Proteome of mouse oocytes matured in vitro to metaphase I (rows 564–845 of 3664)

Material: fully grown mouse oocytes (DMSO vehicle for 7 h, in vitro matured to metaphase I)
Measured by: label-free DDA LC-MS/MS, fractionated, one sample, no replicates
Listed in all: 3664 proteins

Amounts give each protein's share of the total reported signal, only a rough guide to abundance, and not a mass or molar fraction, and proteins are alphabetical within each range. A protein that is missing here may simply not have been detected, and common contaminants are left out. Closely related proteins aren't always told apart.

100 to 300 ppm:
Gene,Protein
Abhd12,Lysophosphatidylserine lipase ABHD12
Acaa1a,"3-ketoacyl-CoA thiolase A, peroxisomal"
Aco2,"Aconitate hydratase, mitochondrial"
Acot7,Cytosolic acyl coenzyme A thioester hydrolase
Acsl1,Long-chain-fatty-acid--CoA ligase 1
Actr1b,Beta-centractin
Ada,Adenosine deaminase
Adprh,ADP-ribosylhydrolase ARH1
Adsl,Adenylosuccinate lyase
Afdn,Afadin
Afg3l2,Mitochondrial inner membrane m-AAA protease component AFG3L2
Ahcyl1,S-adenosylhomocysteine hydrolase-like protein 1
Aimp1,Aminoacyl tRNA synthase complex-interacting multifunctional protein 1
Aldh4a1,"Delta-1-pyrroline-5-carboxylate dehydrogenase, mitochondrial"
Aldh6a1,"Methylmalonate-semialdehyde/malonate-semialdehyde dehydrogenase [acylating], mitochondrial"
Anxa1,Annexin A1
Ap1g1,AP-1 complex subunit gamma-1
Ap1m1,AP-1 complex subunit mu-1
Ap1m2,AP-1 complex subunit mu-2
Apoo,MICOS complex subunit Mic26
Arcn1,Coatomer subunit delta
Aspscr1,Tether containing UBX domain for GLUT4
Atg16l1,Autophagy-related protein 16-1
Atg5,Autophagy protein 5
Atl1,Atlastin-1
Atl3,Atlastin-3
Atp2c1,Calcium-transporting ATPase type 2C member 1
Atp6ap1,V-type proton ATPase subunit S1
Atp6v0c,V-type proton ATPase 16 kDa proteolipid subunit c
Atp6v0d1,V-type proton ATPase subunit d 1
Atp6v1c1,V-type proton ATPase subunit C 1
Atp6v1h,V-type proton ATPase subunit H
Bcap29,B-cell receptor-associated protein 29
Bspry,B box and SPRY domain-containing protein
Cab39,Calcium-binding protein 39
Cab39l,Calcium-binding protein 39-like
Calu,Calumenin
Camk2g,Calcium/calmodulin-dependent protein kinase type II subunit gamma
Capn5,Calpain-5
Ccdc6,Coiled-coil domain-containing protein 6
Ccnt1,Cyclin-T1
Cdc37,Hsp90 co-chaperone Cdc37
Cdc42,Cell division control protein 42 homolog
Cgn,Cingulin
Chchd3,MICOS complex subunit Mic19
Chmp4b,Charged multivesicular body protein 4b
Chordc1,Cysteine and histidine-rich domain-containing protein 1
Cisd1,CDGSH iron-sulfur domain-containing protein 1
Clpp,"ATP-dependent Clp protease proteolytic subunit, mitochondrial"
Cope,Coatomer subunit epsilon
Cops7a,COP9 signalosome complex subunit 7a
Copz1,Coatomer subunit zeta-1
Coro1b,Coronin-1B
Cox6a1,"Cytochrome c oxidase subunit 6A1, mitochondrial"
Cpa1,Carboxypeptidase A1
Cpeb1,Cytoplasmic polyadenylation element-binding protein 1
Crk,Adapter molecule crk
Crym,Ketimine reductase mu-crystallin
Ctsd,Cathepsin D
Cyc1,"Cytochrome c1, heme protein, mitochondrial"
Ddi2,Protein DDI1 homolog 2
Ddx3y,ATP-dependent RNA helicase DDX3Y
Diaph1,Protein diaphanous homolog 1
Dlgap4,Disks large-associated protein 4
Dync1li1,Cytoplasmic dynein 1 light intermediate chain 1
Echdc3,"Enoyl-CoA hydratase domain-containing protein 3, mitochondrial"
Echs1,"Enoyl-CoA hydratase, mitochondrial"
Edc4,Enhancer of mRNA-decapping protein 4
Eef2k,Eukaryotic elongation factor 2 kinase
Eefsec,Selenocysteine-specific elongation factor
Ehbp1,EH domain-binding protein 1
Eif2s1,Eukaryotic translation initiation factor 2 subunit 1
Eif3a,Eukaryotic translation initiation factor 3 subunit A
Eif4b,Eukaryotic translation initiation factor 4B
Eif4e3,Eukaryotic translation initiation factor 4E type 3
Eif4h,Eukaryotic translation initiation factor 4H
Eif6,Eukaryotic translation initiation factor 6
Elavl2/Elavl4,ELAV-like protein 2
Esrp1,Epithelial splicing regulatory protein 1
Esyt1,Extended synaptotagmin-1
Etfa,"Electron transfer flavoprotein subunit alpha, mitochondrial"
Fam210a,Protein FAM210A
Fxr2,RNA-binding protein FXR2
Gcat,"2-amino-3-ketobutyrate coenzyme A ligase, mitochondrial"
Gclm,Glutamate--cysteine ligase regulatory subunit
Gja1,Gap junction alpha-1 protein
Gmps,GMP synthase [glutamine-hydrolyzing]
Grhpr,Glyoxylate reductase/hydroxypyruvate reductase
Gsr,"Glutathione reductase, mitochondrial"
Gstp1/Gstp2,Glutathione S-transferase P 1
Guk1,Guanylate kinase
Gys1,"Glycogen [starch] synthase, muscle"
H1.8,Histone H1.8
Hadhb,"Trifunctional enzyme subunit beta, mitochondrial"
Hibadh,"3-hydroxyisobutyrate dehydrogenase, mitochondrial"
Hist1h2af/H2aj/H2ac15/…,Histone H2A type 1-F
Hmgb2,High mobility group protein B2
Hmox2,Heme oxygenase 2
Hnrnpl,Heterogeneous nuclear ribonucleoprotein L
Hook1,Protein Hook homolog 1
Hsdl2,Hydroxysteroid dehydrogenase-like protein 2
Hspa4l,Heat shock 70 kDa protein 4L
Iars1,"Isoleucine--tRNA ligase, cytoplasmic"
Ifit1,Antiviral innate immune response effector IFIT1
Itsn2,Intersectin-2
Izumo1r,Sperm-egg fusion protein Juno
Kctd3,BTB/POZ domain-containing protein KCTD3
Kdm2b,Lysine-specific demethylase 2B
Kpna7,Importin subunit alpha-8
Ktn1,Kinectin
Lamb1,Laminin subunit beta-1
Lamtor1,Ragulator complex protein LAMTOR1
Lancl1,Glutathione S-transferase LANCL1
Letm1,Mitochondrial proton/calcium exchanger protein
Limk1,LIM domain kinase 1
Lman2,Vesicular integral-membrane protein VIP36
Lpin2,Phosphatidate phosphatase LPIN2
Lsm1,U6 snRNA-associated Sm-like protein LSm1
Lsm2,U6 snRNA-associated Sm-like protein LSm2
Map2k4,Dual specificity mitogen-activated protein kinase kinase 4
Map4,Microtubule-associated protein 4
Mat1a,S-adenosylmethionine synthase isoform type-1
Mcm7,DNA replication licensing factor MCM7
Me1,NADP-dependent malic enzyme
Me2,"NAD-dependent malic enzyme, mitochondrial"
Micu2,"Calcium uptake protein 2, mitochondrial"
Mlec,Malectin
Mrtfb,Myocardin-related transcription factor B
Mthfd1,"C-1-tetrahydrofolate synthase, cytoplasmic"
Mtmr12,Myotubularin-related protein 12
Mtmr9,Myotubularin-related protein 9
Mtrex,Exosome RNA helicase MTR4
Myh10,Myosin-10
Myo6,Unconventional myosin-VI
Naa50,N-alpha-acetyltransferase 50
Nadk2,"NAD kinase 2, mitochondrial"
Nap1l1,Nucleosome assembly protein 1-like 1
Naxe,NAD(P)H-hydrate epimerase
Nck1,SH2/SH3 adapter protein Nck1
Ncl,Nucleolin
Ndufa4,Cytochrome c oxidase subunit NDUFA4
Nherf1,Na(+)/H(+) exchange regulatory cofactor NHE-RF1
Nipsnap1,Protein NipSnap homolog 1
Nlrp4e,"NACHT, LRR and PYD domains-containing protein 4E"
Nobox,Homeobox protein NOBOX
Nolc1,Nucleolar and coiled-body phosphoprotein 1
Npm1,Nucleophosmin
Nrdc,Nardilysin
Nt5c2,Cytosolic purine 5'-nucleotidase
Nub1,NEDD8 ultimate buster 1
Nudcd3,NudC domain-containing protein 3
Oat,"Ornithine aminotransferase, mitochondrial"
Oog1,Oogenesin-1
Opa1,"Dynamin-like GTPase OPA1, mitochondrial"
Os9,Protein OS-9
Ostf1,Osteoclast-stimulating factor 1
Pa2g4,Proliferation-associated protein 2G4
Pacsin2,Protein kinase C and casein kinase substrate in neurons protein 2
Pak1,Serine/threonine-protein kinase PAK 1
Pc,"Pyruvate carboxylase, mitochondrial"
Pcnp,PEST proteolytic signal-containing nuclear protein
Pcnt,Pericentrin
Pdha1,"Pyruvate dehydrogenase E1 component subunit alpha, somatic form, mitochondrial"
Pdzk1,Na(+)/H(+) exchange regulatory cofactor NHE-RF3
Pgp,Glycerol-3-phosphate phosphatase
Phex,Phosphate-regulating neutral endopeptidase PHEX
Pisd,"Phosphatidylserine decarboxylase proenzyme, mitochondrial"
Plin3,Perilipin-3
Plxnb2,Plexin-B2
Ppih,Peptidyl-prolyl cis-trans isomerase H
Ppp1r12a,Protein phosphatase 1 regulatory subunit 12A
Ppp2ca,Serine/threonine-protein phosphatase 2A catalytic subunit alpha isoform
Prkar1a,cAMP-dependent protein kinase type I-alpha regulatory subunit
Prmt5,Protein arginine N-methyltransferase 5
Psma2,Proteasome subunit alpha type-2
Psma6,Proteasome subunit alpha type-6
Psma7,Proteasome subunit alpha type-7
Psmb1,Proteasome subunit beta type-1
Psmb3,Proteasome subunit beta type-3
Psmb5,Proteasome subunit beta type-5
Psmb6,Proteasome subunit beta type-6
Psmc3,26S proteasome regulatory subunit 6A
Psmc4,26S proteasome regulatory subunit 6B
Psmc6,26S proteasome regulatory subunit 10B
Psmd1,26S proteasome non-ATPase regulatory subunit 1
Psmd3,26S proteasome non-ATPase regulatory subunit 3
Psmd4,26S proteasome non-ATPase regulatory subunit 4
Psmd6,26S proteasome non-ATPase regulatory subunit 6
Ptpn11,Tyrosine-protein phosphatase non-receptor type 11
Pttg1,Securin
Rab3d,Ras-related protein Rab-3D
Rab4a,Ras-related protein Rab-4A
Rabep1,Rab GTPase-binding effector protein 1
Rap1b,Ras-related protein Rap-1b
Rap1gds1,Rap1 GTPase-GDP dissociation stimulator 1
Rbpms2,RNA-binding protein with multiple splicing 2
Rfk,Riboflavin kinase
Rhot2,Mitochondrial Rho GTPase 2
Rnf121,E3 ubiquitin ligase Rnf121
Rpe,Ribulose-phosphate 3-epimerase
Rpl10,Large ribosomal subunit protein uL16
Rpl10a,Large ribosomal subunit protein uL1
Rpl13a,Large ribosomal subunit protein uL13
Rpl14,Large ribosomal subunit protein eL14
Rpl15,Large ribosomal subunit protein eL15
Rpl23,Large ribosomal subunit protein uL14
Rpl24,Large ribosomal subunit protein eL24
Rpl28,Large ribosomal subunit protein eL28
Rpl3,Large ribosomal subunit protein uL3
Rpl31,Large ribosomal subunit protein eL31
Rpl9,Large ribosomal subunit protein uL6
Rplp1,Large ribosomal subunit protein P1
Rps11,Small ribosomal subunit protein uS17
Rps12,Small ribosomal subunit protein eS12
Rps15,Small ribosomal subunit protein uS19
Rps15a,Small ribosomal subunit protein uS8
Rps27,Small ribosomal subunit protein eS27
Rps7,Small ribosomal subunit protein eS7
Rtcb,RNA-splicing ligase RtcB homolog
Ruvbl1,RuvB-like 1
Sae1,SUMO-activating enzyme subunit 1
Samm50,Sorting and assembly machinery component 50 homolog
Sars1,"Serine--tRNA ligase, cytoplasmic"
Sdha,"Succinate dehydrogenase [ubiquinone] flavoprotein subunit, mitochondrial"
Sdhb,"Succinate dehydrogenase [ubiquinone] iron-sulfur subunit, mitochondrial"
Sec22b,Vesicle-trafficking protein SEC22b
Sgta,Small glutamine-rich tetratricopeptide repeat-containing protein alpha
Sil1,Nucleotide exchange factor SIL1
Sirt5,"NAD-dependent protein deacylase sirtuin-5, mitochondrial"
Ski,Ski oncogene
Slc25a15,Mitochondrial ornithine transporter 1
Slc30a3,Probable proton-coupled zinc antiporter SLC30A3
Smad2,Mothers against decapentaplegic homolog 2
Smc2,Structural maintenance of chromosomes protein 2
Sms,Spermine synthase
Snd1,Staphylococcal nuclease domain-containing protein 1
Snrpd1,Small nuclear ribonucleoprotein Sm D1
Snupn,Snurportin-1
Snx3,Sorting nexin-3
Sod2,"Superoxide dismutase [Mn], mitochondrial"
Spats2,Spermatogenesis-associated serine-rich protein 2
Srrt,Serrate RNA effector molecule homolog
Stoml2,"Stomatin-like protein 2, mitochondrial"
Stt3b,Dolichyl-diphosphooligosaccharide--protein glycosyltransferase subunit STT3B
Stx2,Syntaxin-2
Sub1,Activated RNA polymerase II transcriptional coactivator p15
Tacc2,Transforming acidic coiled-coil-containing protein 2
Taok3,Serine/threonine-protein kinase TAO3
Tdp2,Tyrosyl-DNA phosphodiesterase 2
Tdrd3,Tudor domain-containing protein 3
Tex2,Testis-expressed protein 2
Tfam,"Transcription factor A, mitochondrial"
Thg1l,Probable tRNA(His) guanylyltransferase
Tm9sf2,Transmembrane 9 superfamily member 2
Tmed2,Transmembrane emp24 domain-containing protein 2
Tpp2,Tripeptidyl-peptidase 2
Tuba1a,Tubulin alpha-1A chain
Tubb3,Tubulin beta-3 chain
Txn2,"Thioredoxin, mitochondrial"
Txnrd1,"Thioredoxin reductase 1, cytoplasmic"
Uba2,SUMO-activating enzyme subunit 2
Uba6,Ubiquitin-like modifier-activating enzyme 6
Ube2m,NEDD8-conjugating enzyme Ubc12
Ube2s,Ubiquitin-conjugating enzyme E2 S
Ube2v1,Ubiquitin-conjugating enzyme E2 variant 1
Ubfd1,Ubiquitin domain-containing protein UBFD1
Ubqln1,Ubiquilin-1
Uchl3/Uchl4,Ubiquitin carboxyl-terminal hydrolase isozyme L3
Upf1,Regulator of nonsense transcripts 1
Uqcrb,Cytochrome b-c1 complex subunit 7
Uqcrc1,"Cytochrome b-c1 complex subunit 1, mitochondrial"
Uqcrfs1,"Cytochrome b-c1 complex subunit Rieske, mitochondrial"
Uso1,General vesicular transport factor p115
Usp15,Ubiquitin carboxyl-terminal hydrolase 15
Usp5,Ubiquitin carboxyl-terminal hydrolase 5
Usp7,Ubiquitin carboxyl-terminal hydrolase 7
Vamp3/Vamp2,Vesicle-associated membrane protein 3
Vapb,Vesicle-associated membrane protein-associated protein B
Vps4a,Vacuolar protein sorting-associated protein 4A
Wdr82,WD repeat-containing protein 82
Wwc2,Protein WWC2
Ythdf2,YTH domain-containing family protein 2